**Chymotrypsin-like elastase family member 2A (CELA2A), Homo sapiens**

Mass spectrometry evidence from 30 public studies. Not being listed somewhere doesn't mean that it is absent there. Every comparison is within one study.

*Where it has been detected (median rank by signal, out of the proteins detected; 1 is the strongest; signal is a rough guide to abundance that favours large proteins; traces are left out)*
* municipal wastewater influent (microbial community with Homo sapiens) | rank 14 of 9000 (1 study)
* stool | rank 7 of 370 (1 study)
* exocrine pancreas | rank 78 of 5800 (2 studies, 64 to 91)
* feces (microbial community with Homo sapiens) | rank 26 of 500 (4 studies, 18 to 370)
* pancreas | rank 72 of 2600 (7 studies, 25 to 760)
* exocrine pancreas parenchyma | rank 75 of 2500 (1 study)
* pancreatic islets | rank 130 of 4700 (3 studies, 65 to 810)
* stool microbiome (microbial community with Homo sapiens) | rank 52 of 720 (1 study)
* feces | rank 89 of 610 (1 study)
* gut microbiome (microbial community with Homo sapiens) | rank 120 of 790 (1 study)
* pancreatic tumor | rank 430 of 8200 (2 studies, 420 to 440)
* pancreatic stroma | rank 830 of 2000 (1 study)
* intestine | rank 1100 of 2600 (1 study)
* esophagus | rank 2200 of 3400 (1 study)
* granulosa cells | rank 3400 of 5700 (1 study)

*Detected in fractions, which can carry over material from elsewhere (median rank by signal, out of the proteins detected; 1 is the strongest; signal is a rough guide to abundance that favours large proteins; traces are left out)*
* wastewater, soluble fraction (Homo sapiens with Sus scrofa with Gallus gallus with Bos taurus with Rattus norvegicus with Mus musculus) | rank 28 of 620 (1 study)

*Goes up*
* postoperative abdominal drain fluid from patients after pancreatic surgery; postoperative leakage vs no leakage, day 1 after surgery: 5.8x (n=14)

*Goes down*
* colon tissue of patients with metastatic colorectal cancer; primary colorectal carcinoma vs normal adjacent mucosa: 5.6x (n=4)
* colon tissue from colorectal cancer patients; colorectal cancer tumor vs adjacent normal tissue: 3x (n=45)
* esophageal biopsies from humans; Barrett's esophagus vs normal esophagus: 2.2x (n=5)
* microdissected parenchymal regions of pancreas from pancreatic ductal adenocarcinoma patients; neoplastic parenchyma vs histologically healthy acinar parenchyma: 15x (n=9)
* liver tissue of patients with metastatic colorectal cancer vs colon tissue of patients with metastatic colorectal cancer; liver metastasis vs normal adjacent colon mucosa: 6.5x (n=4)
* formalin-fixed paraffin-embedded pancreas tissue from people; acinar cell carcinoma vs normal: 620x (n=9)
* formalin-fixed paraffin-embedded pancreas tissue from people; pancreatoblastoma vs normal: 3300x (n=9)
* formalin-fixed paraffin-embedded pancreas tissue from people; pancreatic ductal adenocarcinoma vs normal: 1500x (n=9)

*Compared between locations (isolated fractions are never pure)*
* Homo sapiens; ductal organoids vs exocrine tissue: quantified only in Exocrine tissue (n=2)
* Homo sapiens; islets vs exocrine tissue, non-pregnant: 10x lower (n=6)